**Metabolites in portal vein plasma of chow-fed male C57BL/6J mice (HILIC positive mode)**

Portal vein blood was collected from male C57BL/6J mice kept on standard chow with plain drinking water until about 18 weeks of age. The portal vein drains the intestine and carries absorbed nutrients and gut microbial products to the liver before they reach the systemic circulation. Polar metabolites were profiled by hydrophilic-interaction LC-MS in positive ion mode.

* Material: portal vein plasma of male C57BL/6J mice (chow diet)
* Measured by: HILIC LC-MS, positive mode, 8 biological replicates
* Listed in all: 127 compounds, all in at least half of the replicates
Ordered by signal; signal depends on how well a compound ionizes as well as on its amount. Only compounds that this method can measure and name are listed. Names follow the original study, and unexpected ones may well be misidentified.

Carnitine; Betaine; CAR 2:0; Choline; Creatine; LPC 16:0; Taurine; Glutamine.
LPC 18:2; Nicotinamide; N-Carbamoyl-beta-alanine; Proline; Lysine; Leucine; LPC 18:0; Spermidine.
Phenylalanine; Creatinine; Hypoxanthine; Arginine; Isoleucine; Trigonelline; LPC 18:1; N6,N6,N6-Trimethyllysine.
Allantoin; Valine; Glycerophosphocholine; 3-Dehydroxycarnitine; Alanine; Histidine; CAR 4:0; Tryptophan.
Phosphocholine; ADMA; SM 34:1;O2; Citrulline; Pseudouridine; LPC 20:4; 1-Methylnicotinamide; Methionine.
Ornithine; 1-Methylhistamine; 1-Methylhistidine; Xanthine; Tyrosine; N1-Methyl-2-pyridone-5-carboxamide; Hydroxyproline; Glutamic acid.
N-Acetyltryptophan; LPC 22:6; Phenylacetylglycine; Asparagine; Threonine; Homoserine; SM 40:1;O2; N1-Acetylspermidine.
Cytidine; Urocanic acid; Thiamine; LPE 16:0; Cytosine; Deoxyguanosine; Dimethylglycine; SDMA.
Serine; Glycine; DMGV; CAR 4:0;OH; Histamine; Methionine sulfoxide; Anserine; 6,8-Dihydroxypurine.
LPC 14:0; 7-Methylguanine; LPE 18:1; Methylguanosine; CAR 16:0; 4-Acetamidobutanoic acid; SM with a 18:0 acyl chain; Thymidine.
LPE 20:4; CAR 5:0; Aspartic acid; CAR 18:1; N6-Acetyllysine; N-Acetylglutamine; Carnosine; Putrescine.
Myristoleic acid; N-Acetylphenylalanine; CAR 6:0; 2'-Deoxycytidine; Kynurenic acid; SM with a 18:1 acyl chain; alpha-Lactose; N-Acetylarginine.
Imidazolepropionic acid; CAR 18:0; Biopterin; CAR 14:0; 1-Methylguanine; Imidazoleacetic acid; CAR 5:0;DC; Methylguanidine.
CAR 14:1; Homocitrulline; Acetylglycine; N-Acetylputrescine; Glutamyl-Lysine; Sphingosine; 2-Aminobutyric acid; 2-Aminooctanoic acid.
Sphinganine; Guanidoacetic acid; CAR DC 3:0;Me; Homoarginine; 1-Methyladenosine; Agmatine; SM with a 14:0 acyl chain; 5-Methylcytidine.
CAR 10:0; CAR 12:0; CAR 5:1; CAR 18:1;OH; CAR 16:0;OH; Phytosphingosine; SM with a 18:2 acyl chain.

Carnitine, betaine, acetylcarnitine, choline and creatine are the most intense signals, followed by lysophosphatidylcholines and amino acids. Diet-derived compounds such as trigonelline, a plant alkaloid, and microbial co-metabolites such as phenylacetylglycine are detected.